# STIM2 – Stromal interaction molecule 2, Homo sapiens

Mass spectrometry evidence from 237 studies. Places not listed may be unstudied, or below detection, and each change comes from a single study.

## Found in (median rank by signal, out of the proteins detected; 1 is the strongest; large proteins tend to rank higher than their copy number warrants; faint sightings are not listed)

* NT2-D1 cells; no. 65 of 4800 (1 study)
* D283 Med cells; no. 1300 of 9600 (1 study)
* diffuse intrinsic pontine glioma cells; no. 700 of 2600 (1 study)
* tumor-associated macrophages; no. 1600 of 4700 (2 studies, 270 to 3000)
* skeletal muscle fibers; no. 1200 of 2400 (1 study)
* TT cells; no. 2300 of 8100 (1 study)
* CA1 region of hippocampus; no. 1900 of 5300 (1 study)
* cholangiocytes; no. 2400 of 7500 (1 study)
* iPSC-derived retinal pigment epithelium; no. 2500 of 7600 (1 study)
* Flp-In T-REx 293 cells; no. 3100 of 8300 (1 study)
* bile duct; no. 2300 of 4600 (1 study)
* SCaBER cells; no. 2500 of 5400 (1 study)
* mesangial cells; no. 3000 of 6800 (1 study)
* nasal epithelium ALI culture; no. 2400 of 4300 (1 study)
* fibroblasts (Homo sapiens with Human betaherpesvirus 5); no. 3000 of 6900 (1 study)
* nasal epithelium ALI culture (Homo sapiens with Severe acute respiratory syndrome coronavirus 2); no. 2400 of 4300 (1 study)
* retinal pigment epithelium; no. 3100 of 7100 (1 study)
* NALM-6 cells; no. 3400 of 8100 (1 study)
* CD4+ T cells; no. 3300 of 7700 (2 studies, 1500 to 5100)
* GP2d cells; no. 3000 of 6200 (1 study)
* K029A cells; no. 3100 of 6300 (1 study)
* MD55A3 cells; no. 3400 of 7700 (1 study)
* A549 cells (Homo sapiens with Influenza A virus); no. 3600 of 8600 (1 study)
* RC-K8 cells; no. 3500 of 7800 (1 study)
* Ramos cells; no. 3300 of 6700 (2 studies, 2900 to 3700)
* differentiated neural progenitor cells; no. 3100 of 5900 (1 study)
* LS180 cells; no. 4200 of 11000 (1 study)
* hippocampus; no. 3000 of 5300 (1 study)
* NB1 cells; no. 3700 of 8300 (2 studies, 1800 to 5700)
* cancer cell lines; no. 3300 of 6600 (1 study)
* OV231 cells; no. 3600 of 7200 (1 study)
* cerebral organoids; no. 3700 of 7800 (1 study)
* SK-MEL-28 cells; no. 4400 of 11000 (1 study)
* Hs 578T cells; no. 3200 of 5800 (1 study)
* HFFF2 cells (Homo sapiens with Human betaherpesvirus 5); no. 3500 of 6800 (1 study)
* keratinocytes; no. 2600 of 3800 (1 study)
* granulosa cells; no. 2900 of 4600 (1 study)
* SNU-C5 cells (Homo sapiens with Escherichia coli); no. 4100 of 9100 (1 study)
* fibroblasts (Homo sapiens with Murine respirovirus); no. 3700 of 7300 (1 study)
* proximal tubular epithelial cells; no. 3400 of 6400 (1 study)
* KM12 cells; no. 3500 of 6700 (1 study)
* H4 cells; no. 3100 of 5100 (1 study)
* MDA-MB-231 cells; no. 3200 of 5600 (4 studies, 2500 to 5000)
* ARPE-19 cells; no. 4000 of 8300 (1 study)
* HFFF2 cells; no. 3600 of 6700 (1 study)
* osteosarcoma cells; no. 3700 of 7100 (1 study)
* U2OS cells; no. 4000 of 8000 (3 studies, 2800 to 5000)
* iPSC-derived neural cells; no. 4100 of 8300 (1 study)
* 1321N1 cells; no. 4700 of 11000 (1 study)
* cancer-associated fibroblasts; no. 3700 of 6700 (2 studies, 2700 to 4700)
* dermal fibroblasts; no. 3400 of 5900 (1 study)
* HCT116 cells; no. 3700 of 6700 (15 studies, middle half 3200 to 4300)
* SNU-C5 cells; no. 4000 of 8000 (1 study)
* NCI-H929 cells; no. 4200 of 8500 (1 study)
* HCT-15 cells; no. 3400 of 5400 (1 study)
* Merkel cell carcinoma xenograft tumor (Homo sapiens with Mus musculus); no. 4700 of 11000 (1 study)
* giant cell tumor of bone cells; no. 3900 of 7000 (1 study)
* SU.86.86 cells; no. 4100 of 7900 (1 study)
* bone marrow mesenchymal stem cells; no. 3900 of 7100 (1 study)
* A673 cells; no. 3700 of 6300 (1 study)
* N/TERT-1 keratinocytes; no. 3800 of 6900 (1 study)
* prostate cancer cells; no. 4500 of 9600 (1 study)
* perirhinal cortex; no. 3300 of 4900 (1 study)
* fibroblasts; no. 4000 of 7300 (3 studies, 3600 to 4200)
* MDA-MB-468 cells; no. 4900 of 11000 (1 study)
* LGG275 astrocytoma cells; no. 3400 of 5300 (1 study)
* HT-29 cells; no. 4500 of 9100 (3 studies, 2200 to 6100)
* HFFF-TERT fibroblasts (Homo sapiens with human cytomegalovirus); no. 4000 of 7300 (1 study)
* A375 cells; no. 3900 of 7000 (4 studies, 3400 to 5300)
* OVCAR-8 cells; no. 3900 of 6600 (1 study)
* fibroblasts (Homo sapiens with human cytomegalovirus); no. 3900 of 6600 (1 study)
* JJN-3 cells; no. 4400 of 8400 (1 study)
* osteoblasts; no. 4000 of 7100 (1 study)
* U937 cells; no. 4100 of 7300 (1 study)
* RKO cells; no. 4000 of 7000 (1 study)
* HEK293 cells; no. 4200 of 7700 (13 studies, middle half 3300 to 4800)
* CD4+CCR6+ T cells; no. 3400 of 5000 (1 study)
* CD8+ CAR-T cells; no. 3900 of 6400 (1 study)
* induced pluripotent stem cells; no. 4300 of 7800 (5 studies, 4000 to 6400)
* THP-1 macrophages (Homo sapiens with Vaccinia virus); no. 4100 of 7200 (1 study)
* MEL202 R625G-DEG cells; no. 4400 of 7900 (1 study)
* HCCLM3 cells; no. 3700 of 5800 (1 study)
* IMR-90 cells; no. 4200 of 7500 (1 study)
* embryonic stem cells; no. 4800 of 9300 (2 studies)
* THP-1 macrophages; no. 4200 of 7100 (1 study)
* OVCAR-3 cells; no. 4300 of 7300 (1 study)
* Huh7 cells; no. 4300 of 7500 (6 studies, 3700 to 4900)
* MCF7 cells; no. 4500 of 8000 (2 studies, 3400 to 5600)
* HEK293T cells; no. 4000 of 6300 (7 studies, 2900 to 5800)
* Huh7 cells (Homo sapiens with Severe acute respiratory syndrome coronavirus 2); no. 4400 of 7600 (1 study)
* Jurkat cells; no. 4400 of 7700 (3 studies, 3900 to 6100)
* KM12SM cells; no. 4100 of 6700 (1 study)
* organotypic epidermis; no. 4100 of 6700 (1 study)
* HepG2 cells; no. 4500 of 7900 (4 studies, 3200 to 5600)
* KYSE-270 cells; no. 4600 of 8300 (1 study)
* SK-N-BE(2) cells; no. 3900 of 6000 (1 study)
* A549-ACE2 cells (Homo sapiens with Severe acute respiratory syndrome coronavirus 2); no. 4100 of 6300 (1 study)
* PEO1 cells; no. 4100 of 6300 (1 study)
* liver sinusoidal endothelial cells; no. 4300 of 6800 (1 study)
* K562 cells; no. 4700 of 8100 (3 studies, 4300 to 4900)
* PC-3 cells; no. 4500 of 7500 (5 studies, 4100 to 4900)
* Huh7 cells (Homo sapiens with MERS coronavirus); no. 4300 of 6900 (1 study)
* SW620 cells; no. 4500 of 7300 (2 studies, 4300 to 4700)
* A549-ACE2 cells; no. 4200 of 6300 (1 study)
* prefrontal cortex; no. 4900 of 8500 (1 study)
* 293T cells; no. 4700 of 7600 (1 study)
* Hep3B2.1-7 cells; no. 4400 of 6600 (1 study)
* Huh7 cells (Homo sapiens with SARS coronavirus); no. 4300 of 6500 (1 study)
* cultured breast cell line; no. 4500 of 6900 (1 study)
* 293T cells (Homo sapiens with Severe acute respiratory syndrome coronavirus 2); no. 4700 of 7600 (1 study)
* GAMG cells; no. 4700 of 7400 (1 study)
* SNU-423 cells; no. 4400 of 6600 (1 study)
* MM.1S cells; no. 5000 of 8300 (1 study)
* glioma stem cells; no. 5100 of 8500 (2 studies, 4800 to 5300)
* KBM-7 cells; no. 4800 of 7500 (1 study)
* HAP1 cells; no. 4600 of 7100 (3 studies, 4400 to 5700)
* H1299 cells; no. 4800 of 7500 (2 studies, 4200 to 5300)
* WM239A cells; no. 4700 of 7200 (1 study)
* iPSC-derived cardiomyocytes; no. 5100 of 8500 (2 studies, 3400 to 6800)
* mesenchymal stem cells; no. 4600 of 6800 (1 study)
* neural stem cells; no. 5100 of 8400 (2 studies, 4300 to 5900)
* SH-SY5Y cells; no. 5300 of 9000 (4 studies, 4800 to 6100)
* THP-1 cells; no. 4700 of 7100 (1 study)
* HUVEC; no. 4500 of 6500 (1 study)
* DAOY cells; no. 4700 of 7000 (1 study)
* SaOS-2 cells; no. 4700 of 7000 (1 study)
* embryoid bodies; no. 4800 of 7200 (1 study)
* foreskin fibroblasts; no. 4800 of 7200 (1 study)
* H441 cells; no. 5000 of 7700 (2 studies, 4800 to 5300)
* Calu-3 cells; no. 4900 of 7400 (1 study)
* HT-1080 cells; no. 5500 of 8500 (2 studies, 4900 to 6000)
* NCI-H660 cells; no. 5800 of 9500 (1 study)
* BT-20 cells; no. 5400 of 8100 (1 study)
* SW480 cells; no. 5500 of 8500 (2 studies, 4800 to 6200)
* 1BR3-hTERT cells; no. 5200 of 7400 (1 study)
* OCI-Ly1 cells; no. 5400 of 7900 (1 study)
* BE(2)-C cells; no. 5200 of 7400 (1 study)
* MAST109 cells; no. 5600 of 8700 (1 study)
* iPSC-derived neurons; no. 5400 of 8100 (2 studies, 5300 to 5600)
* kidney tubular epithelial cells; no. 5800 of 9200 (1 study)
* PANC-1 cells; no. 5400 of 7800 (3 studies, 4400 to 5600)
* A549 cells; no. 5600 of 8100 (3 studies, 4900 to 6600)
* Mast97 cells; no. 5800 of 8700 (1 study)
* iPSC-derived dopaminergic neurons; no. 5800 of 8800 (1 study)
* SEM cells; no. 5600 of 8100 (1 study)
* KCNR cells; no. 5800 of 8700 (1 study)
* DLD-1 cells; no. 6100 of 9300 (2 studies, 5600 to 6700)
* LNCaP cells; no. 6000 of 8800 (1 study)

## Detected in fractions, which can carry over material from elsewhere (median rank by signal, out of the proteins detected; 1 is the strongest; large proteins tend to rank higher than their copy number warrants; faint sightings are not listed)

* retinal pigment epithelium, mitochondria-enriched fraction; no. 660 of 4100 (1 study)
* HEK293T cells, REEP5-positive ER membrane vesicles; no. 1000 of 3700 (1 study)

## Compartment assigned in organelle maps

* endoplasmic reticulum; Flp-In 293 cells, MRC-5 cells, U2OS cells, HEK293 cells, A549 cells

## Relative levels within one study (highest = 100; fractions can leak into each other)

* HT-29 cells 100, induced pluripotent stem cells 42, RKO cells 41
* foreskin fibroblasts 100, embryonic stem cells 54, embryoid bodies 54
* SK-MEL-1 cells 100, RPMI-7951 cells 17, SK-MEL-3 cells 11, SH-4 cells 10, down to G-361 cells 2
* TT cells 100, SU.86.86 cells 33, KYSE-270 cells 20, COR-L24 cells 5
* fractions of HEK293T cells: REEP5-positive ER membrane vesicles 100, microsomes 16, whole 10

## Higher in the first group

* CR-1-31-B (10 nM, 36 h) vs DMSO, in human A375 melanoma cells: 2.1x (n=4)
* Torin plus CK2 inhibitor vs Torin alone, in cultured human cells (FamC set): 1.5x (n=4)
* Torin plus ATR inhibitor vs Torin alone, in cultured human cells (FamC set): 1.9x (n=4)
* 5 µM FRB44 vs untreated, in patient-derived GNS166 glioma stem cells cultured as adherent neural stem cell cultures: 1.5x (n=4)
* 5 µM FRB56 vs untreated, in patient-derived GNS166 glioma stem cells cultured as adherent neural stem cell cultures: 1.8x (n=4)
* TM9SF2 knockdown vs non-targeting shRNA control, in human H460 lung cancer cells: 1.5x (n=3)
* cPDS vs untreated, in human HEK293T cells: 2x (n=5)
* day 2 vs day 0 of neuronal differentiation, in H9 human embryonic stem cells differentiating into induced neurons by NGN2 induction: 1.4x (n=2)
* day 60 vs day 5 of maturation, wild type, in human iPSC-derived cardiomyocytes: quantified only in WT day 60 flat (n=3)
* day 7 of differentiation vs day 0 iPSCs, in human Ff-I01 iPSCs differentiated into hepatocyte-like cells in 2D culture: 1.5x (n=3)
* chronic BRAF-inhibitor resistant vs parental, both DMSO-treated, in human K029A melanoma cells: 2.8x (n=3)
* differentiation day 4 (96 h) vs proliferating myoblasts (day -1), in immortalized human KM155C25 skeletal muscle satellite cells: 1.7x (n=3)
* hepatocellular carcinoma vs intrahepatic cholangiocarcinoma on normal liver, in fresh-frozen tumour tissue from patients with liver or bile duct cancers: 2.3x (n=6)
* IGF1 supplementation vs none, day 5 of differentiation, in primary human myotubes differentiated in culture from skeletal muscle myoblasts in serum-free medium: 1.9x (n=4)
* IGF1 supplementation vs none, day 10 of differentiation, in primary human myotubes differentiated in culture from skeletal muscle myoblasts in serum-free medium: quantified only in +IGF1 day 10 (n=4)
* 500 nM brequinar (7 days) vs DMSO, in human PaTu-8902 pancreatic cancer cells: 1.4x (n=3)
* PC3 prostate cancer cells vs benign RWPE-1 cells, both in MEM, in human PC3 prostate cancer cells vs human RWPE-1 benign prostate epithelial cells: 1.5x (n=3)
* STAU1 knockdown vs control, in human RD embryonal rhabdomyosarcoma cells: 2x (n=3)
* day 18 vs day 0 of neuronal induction, 2D culture, in human ReNcell neural stem cells differentiated into neurons: 1.8x (n=2)
* day 18 vs day 0 of neuronal induction, 3D culture, in human ReNcell neural stem cells differentiated into neurons: 1.6x (n=2)
* palbociclib alone (enlarged) vs palbociclib plus Torin1 for 6 days, in human RPE1 cells arrested in G1 with palbociclib: 1.6x (n=3)
* VZV infection (48 h) vs uninfected, in human SK-N-BE2 neuroblastoma cells: 1.5x (n=12)
* prostratin vs untreated, in human U1 promonocytic cells latently infected with HIV-1: 1.3x (n=3)
* laminar shear stress vs static, in human umbilical vein endothelial cells (HUVEC) cultured under flow or static conditions: 1.9x (n=4)

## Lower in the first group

* 22Rv1 prostate cancer cells vs benign RWPE-1 cells, both in MEM, in human 22Rv1 prostate cancer cells vs human RWPE-1 benign prostate epithelial cells: 1.7x (n=3)
* 3D culture vs 2D adherent culture, control shGFP cells, in human A673 Ewing sarcoma cells: 1.6x (n=3)
* EBV infection (2 days) vs uninfected, in primary B cells isolated from human peripheral blood and cultured: 1.6x (n=3)
* EBV infection (4 days) vs uninfected, in primary B cells isolated from human peripheral blood and cultured: 1.7x (n=3)
* EBV infection (7 days) vs uninfected, in primary B cells isolated from human peripheral blood and cultured: 1.7x (n=3)
* EBV infection (14 days) vs uninfected, in primary B cells isolated from human peripheral blood and cultured: 2.1x (n=3)
* EBV infection (28 days) vs uninfected, in primary B cells isolated from human peripheral blood and cultured: 2.4x (n=3)
* prototypic OROV BeAn infection vs mock, in brain organoids derived from human induced pluripotent stem cells: 3.7x (n=3)
* Torin vs DMSO, in cultured human cells (FamC set): 1.4x (n=4)
* invasive carcinoma vs FOXJ1-negative epithelium, in laser-microdissected epithelial cells from human fallopian tube lesions and high-grade serous carcinoma: 2x (n=6)
* induced hepatocytes vs iPSCs, both control, in induced hepatocytes differentiated from human iPSCs in culture vs human induced pluripotent stem cells: 3.9x (n=5)
* day 10 vs day 0 of neuronal differentiation, in H9 human embryonic stem cells differentiating into induced neurons by NGN2 induction: 1.3x (n=2)
* day 12 vs day 0 of neuronal differentiation, in H9 human embryonic stem cells differentiating into induced neurons by NGN2 induction: 1.4x (n=2)
* 48 h after enzymatic dissociation vs undissociated monolayer, in human induced pluripotent stem cell-derived retinal pigment epithelium monolayers: 1.4x (n=3)
* hypoxia vs normoxia, both at pH 6.4, in human SW1222 colorectal cancer cells: 1.7x (n=3)

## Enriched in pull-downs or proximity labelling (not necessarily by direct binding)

* CD9-TurboID vs cytosolic TurboID, 30 min biotin, in streptavidin pull-downs of biotinylated proteins from CD9-knockout human A549 lung epithelial cells: quantified only in CD9 uninfected 30 min (n=3)
* RAF1 catalytic domain-TurboID vs GFP-TurboID, both amino acid starved for 30 min, in streptavidin pull-downs of biotinylated proteins from human cells with doxycycline-inducible TurboID fusions: 2.1x (n=3)
* anti-PDZD8 immunoprecipitation vs no-antibody control, in immunoprecipitates from DSP-crosslinked human HCT116 cells: quantified only in PDZD8 IP (n=3)
* anti-Protrudin immunoprecipitation vs no-antibody control, in immunoprecipitates from DSP-crosslinked human HCT116 cells: quantified only in Protrudin IP (n=3)
* TurboID-CFTR WT pull-down vs non-transfected cells, in streptavidin pull-downs of biotinylated proteins from human HEK293 cells: quantified only in TurboID-CFTR WT (n=4)
* STIM1-GFP pull-down vs GFP alone, in anti-GFP pull-downs from whole cell lysates of human HEK293 cells: quantified only in WCL STIM1-GFP (n=3)
* TurboID-NUDT5 vs TurboID-GFP, in streptavidin pull-downs from human HEK293 Flp-In cells expressing doxycycline-induced TurboID-NUDT5, grown with adenosine and biotin vs streptavidin pull-downs from human HEK293 Flp-In cells expressing doxycycline-induced TurboID-GFP, grown with adenosine and biotin: 2x (n=3)
* with hydroxylamine vs without hydroxylamine, in acyl-biotin exchange pull-downs from human HEK293T cells: 14x (n=2)
* ER-tag anti-HA IP vs control-tag IP, in human HEK293T cells expressing EMC3-mScarlet epitope-tag constructs: quantified only in ER IP (n=3)
* TurboID-TMEM120A vs TurboID-NES, in streptavidin pull-downs from ER membrane fractions of human HEK293T cells treated with oleic acid: 5.9x (n=3)
* EPHA2-BirA*-FLAG BioID vs YFP-BirA*-FLAG control, in streptavidin pull-downs from human HEK293 T-REx cells expressing BirA*-FLAG fusions, induced with tetracycline and treated with biotin: 5.9x (n=3)
* BirA-KINDLIN3 vs wild type, both with biotin, in streptavidin pull-downs from human NB4 promyelocytic leukemia cells differentiated with ATRA for 7 days: 3.2x (n=3)
* HILPDA-TurboID pull-down vs NES-TurboID pull-down, in streptavidin pull-downs from human RCC4 clear cell renal carcinoma cells expressing TurboID fusions: 18x (n=2)
* NS4A BioID vs negative control, in BioID proximity-labelled proteins from human T-REx HEK293 cells: 15x (n=4)
* NS4B BioID vs negative control, in BioID proximity-labelled proteins from human T-REx HEK293 cells: 7.2x (n=4)

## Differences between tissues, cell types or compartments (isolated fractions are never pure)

* late vs early endosomes, infected without amphotericin B, in Homo sapiens A549 cells: 1.9x lower (n=3)
* density fraction 7 (mitochondria-enriched EVs) vs fraction 4 (endo-lysosomal-enriched EVs), in extracellular vesicles isolated by density gradient from postmortem brain tissue of individuals with Alzheimer's disease: 2.2x higher (n=8)
* membrane/organelle fraction vs cytosol, resting cells, in Homo sapiens CD4+ T cells: 2.7x higher (n=3)
* foreskin fibroblasts vs HS980 embryonic stem cells, in Homo sapiens: 1.8x higher (n=3)
* microsomes vs cell lysate, in human HEK293T cells expressing cleavable epitope-tagged REEP5: 1.6x higher (n=3)
* HT-29 cells vs iPSCs, in Homo sapiens: 2.4x higher (n=3)
* MDA-MB-231 exosomes vs MCF7 exosomes, in Homo sapiens extracellular vesicles: 3.8x higher (n=4)
* nucleus vs cytosol, in human neural stem cells: 1.8x higher (n=4)

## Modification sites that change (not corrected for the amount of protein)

* S518 phosphorylation (Q9P246): 10% serum (10 min) vs untreated, in human HaCaT cells: 19x higher (n=4)
* S518 phosphorylation (Q9P246): monkeypox virus infection (12 h) vs mock, in human foreskin fibroblast HFF-1 cells: 5.1x higher (n=5)
* S518 phosphorylation (Q9P246): 10% serum (10 min) vs untreated, in human ML-1 cells: 2.3x higher (n=4)
* S522 phosphorylation (Q9P246): CRP-XL (10 µg/ml, 5 min) vs resting, in washed blood platelets from healthy adult volunteers: 1.6x lower (n=5)
* S522 phosphorylation (Q9P246): 10% serum (10 min) vs untreated, in human DLD-1 cells: 120x higher (n=4)
* S523 phosphorylation (Q9P246): CT45 siRNA vs control siRNA, carboplatin, in human 59M ovarian cancer cells: 1.8x lower (n=4)
* S523 phosphorylation (Q9P246): HBSS starvation (1 h) vs fed DMEM, in human A549 cells: 1.9x lower (n=6)
* S523 phosphorylation (Q9P246): 14H SGK inhibitor vs DMSO, both with IGF1, in human HEK293 cells: 1.6x lower (n=3)
* S523 phosphorylation (Q9P246): monkeypox virus infection (12 h) vs mock, in human foreskin fibroblast HFF-1 cells: 2x higher (n=5)
* S523 phosphorylation (Q9P246): monkeypox virus infection (24 h) vs mock, in human foreskin fibroblast HFF-1 cells: 2.1x higher (n=5)
* S523 phosphorylation (Q9P246): cisplatin for 24 h vs untreated, V5-CT45 cells, in human OVCAR5 ovarian cancer cells: 2.1x higher (n=4)
* S563 phosphorylation (Q9P246): additional 10% serum (10 min) vs untreated, in human SU-DHL-4 cells: 3.4x higher (n=4)
* S599 phosphorylation (Q9P246): vvDD-IL2 vaccinia virus infection vs mock, in human PANC-1 pancreatic carcinoma cells: 1.5x higher (n=4)
* S603 phosphorylation (Q9P246): 10% serum (10 min) vs untreated, in human cardiac myocytes (HCM) in culture: 13x higher (n=4)
* S609 phosphorylation (Q9P246): 30 min anti-IgM stimulation vs unstimulated, both with DMSO solvent, in human BL-2 Burkitt lymphoma cells: 1.4x higher (n=2)
* S609 phosphorylation (Q9P246): 10% serum (10 min) vs untreated, in human HaCaT cells: 2.9x higher (n=4)
* S609 phosphorylation (Q9P246): 10% serum (10 min) vs untreated, in human HepG2 cells: 1.8x lower (n=4)
* S609 phosphorylation (Q9P246): vvDD-IL2 vaccinia virus infection vs mock, in human PANC-1 pancreatic carcinoma cells: 1.4x higher (n=4)
* S609 phosphorylation (Q9P246): okadaic acid vs untreated, in human retinal pigment epithelial cells: 1.8x higher (n=3)
* S609 phosphorylation (Q9P246): DYRK1A(WT)-SFB overexpression vs parental, in human RPE-1 retinal pigment epithelial cells: 2.1x higher (n=4)
* S609 phosphorylation (Q9P246): kinase-dead DYRK1A(K188R)-SFB vs wild-type DYRK1A-SFB overexpression, in human RPE-1 retinal pigment epithelial cells: 2.4x lower (n=4)
* S613 phosphorylation (Q9P246): okadaic acid vs untreated, in human retinal pigment epithelial cells: 3.2x higher (n=3)
* S621 phosphorylation (Q9P246): 10% serum (10 min) vs untreated, in human DLD-1 cells: 1.5x lower (n=4)
* S626 phosphorylation (Q9P246): 10% serum (10 min) vs untreated, in human HaCaT cells: 3.2x higher (n=4)
* S626 phosphorylation (Q9P246): glucagon vs vehicle, in human hepatocellular carcinoma cells, phosphopeptide-enriched: quantified only in glucagon (n=4)
* S626 phosphorylation (Q9P246): activation for 18 h vs unstimulated, in human Jurkat T cells: 2x higher (n=3)
* S626 phosphorylation (Q9P246): 10% serum (10 min) vs untreated, in human MIA PaCa-2 cells: 2x higher (n=4)
* S626 phosphorylation (Q9P246): USP7 inhibitor (4 h) vs untreated, in human retinal pigment epithelial cells: 1.6x lower (n=2)
* S626 phosphorylation (Q9P246): okadaic acid vs untreated, in human retinal pigment epithelial cells: 2.1x lower (n=3)
* S626 phosphorylation (Q9P246): 4 days vs 0 min of differentiation, in human pluripotent stem cells differentiating into cerebral organoids: 3.5x higher (n=4)
* S626 phosphorylation (Q9P246): 8 days vs 0 min of differentiation, in human pluripotent stem cells differentiating into cerebral organoids: 3.5x higher (n=4)
* S626 phosphorylation (Q9P246): hypoxia and glucose deprivation vs normoxia and glucose-replete, in human T24 bladder cancer cells: 3x higher (n=3)
* S635 phosphorylation (Q9P246): 30 min anti-IgM stimulation vs unstimulated, both with DMSO solvent, in human BL-2 Burkitt lymphoma cells: 1.6x higher (n=2)
* S640 phosphorylation (Q9P246): 10% serum (10 min) vs untreated, in human BT-474 cells: 2x lower (n=4)
* S661 phosphorylation (Q9P246): 30 min anti-IgM stimulation vs unstimulated, both with DMSO solvent, in human BL-2 Burkitt lymphoma cells: 1.8x lower (n=2)
* S661 phosphorylation (Q9P246): 10% serum (10 min) vs untreated, in human HaCaT cells: 47x higher (n=4)
* S661 phosphorylation (Q9P246): Salmonella infection (30 min) vs uninfected, in human HCT116 cells: 1.6x higher (n=3)
* S661 phosphorylation (Q9P246): 10% serum (10 min) vs untreated, in human ML-1 cells: 1.8x higher (n=4)
* S661 phosphorylation (Q9P246): cisplatin for 24 h vs untreated, V5 control cells, in human OVCAR5 ovarian cancer cells: 2.4x lower (n=4)
* S661 phosphorylation (Q9P246): cisplatin for 24 h vs untreated, V5-CT45 cells, in human OVCAR5 ovarian cancer cells: 1.7x lower (n=4)
* S661 phosphorylation (Q9P246): hypertonic shock for 5 min vs untreated control, in human WTC11 induced pluripotent stem cells in pluripotency medium: 10x higher (n=4)
* S680 phosphorylation (Q9P246): 10% serum (10 min) vs untreated, in human HaCaT cells: 2.1x higher (n=4)
* S680 phosphorylation (Q9P246): 10% serum (10 min) vs untreated, in human ML-1 cells: 1.6x higher (n=4)
* S680 phosphorylation (Q9P246): cisplatin for 24 h vs untreated, V5-CT45 cells, in human OVCAR5 ovarian cancer cells: 2x lower (n=4)
* S697 phosphorylation (Q9P246): 30 min anti-IgM stimulation vs unstimulated, both with DMSO solvent, in human BL-2 Burkitt lymphoma cells: 2.5x higher (n=2)
* S697 phosphorylation (Q9P246): 10% serum (10 min) vs untreated, in human cardiac myocytes (HCM) in culture: 3.2x higher (n=4)
* S697 phosphorylation (Q9P246): 10% serum (10 min) vs untreated, in human DLD-1 cells: 7.1x higher (n=4)
* S697 phosphorylation (Q9P246): 10% serum (10 min) vs untreated, in human HaCaT cells: 120x higher (n=4)
* S697 phosphorylation (Q9P246): 10% serum (10 min) vs untreated, in human HepG2 cells: 9.1x higher (n=4)
* S697 phosphorylation (Q9P246): activation for 15 min vs unstimulated, in human Jurkat T cells: 5.4x higher (n=3)
* S697 phosphorylation (Q9P246): activation for 6 h vs unstimulated, in human Jurkat T cells: 3.8x higher (n=3)
* S697 phosphorylation (Q9P246): activation for 18 h vs unstimulated, in human Jurkat T cells: 1.6x higher (n=3)
* S697 phosphorylation (Q9P246): vvDD-IL2 vaccinia virus infection vs mock, in human PANC-1 pancreatic carcinoma cells: 1.5x higher (n=4)
* S697 phosphorylation (Q9P246): SCF (8 min) vs untreated, in human skin-derived mast cells cultured from skin: quantified only in SCF 8 min (n=3)
* S697 phosphorylation (Q9P246): SCF (30 min) vs untreated, in human skin-derived mast cells cultured from skin: quantified only in SCF 30 min (n=3)
* S697 phosphorylation (Q9P246): SCF (8 min) vs untreated, in human skin-derived mast cells cultured from foreskin tissue: quantified only in SCF 8 min (n=3)
* S697 phosphorylation (Q9P246): SCF (30 min) vs untreated, in human skin-derived mast cells cultured from foreskin tissue: quantified only in SCF 30 min (n=3)
* S697 phosphorylation (Q9P246): LB-100 (4 µM, 12 h) vs untreated, in human SW-480 colorectal adenocarcinoma cells: 3.4x higher (n=4)
* S697 phosphorylation (Q9P246): trametinib (1 µM, 2 h) vs DMSO, in human WM239a melanoma cells stably expressing BRAF V600E: 5.6x lower (n=4)
* S697 phosphorylation (Q9P246): 100 nM trametinib (2 h) vs DMSO, in human WM239a melanoma cells stably transfected with empty vector: 9.3x lower (n=4)
* S700 phosphorylation (Q9P246): 30 min anti-IgM stimulation vs unstimulated, both with DMSO solvent, in human BL-2 Burkitt lymphoma cells: 3.5x higher (n=2)
* S700 phosphorylation (Q9P246): SCF (8 min) vs untreated, in human skin-derived mast cells cultured from skin: quantified only in SCF 8 min (n=3)
* S700 phosphorylation (Q9P246): SCF (30 min) vs untreated, in human skin-derived mast cells cultured from skin: quantified only in SCF 30 min (n=3)
* S700 phosphorylation (Q9P246): SCF (8 min) vs untreated, in human skin-derived mast cells cultured from foreskin tissue: quantified only in SCF 8 min (n=3)
* S700 phosphorylation (Q9P246): SCF (30 min) vs untreated, in human skin-derived mast cells cultured from foreskin tissue: quantified only in SCF 30 min (n=3)
* S719 phosphorylation (Q9P246): cisplatin for 24 h vs untreated, V5-CT45 cells, in human OVCAR5 ovarian cancer cells: 2.9x lower (n=4)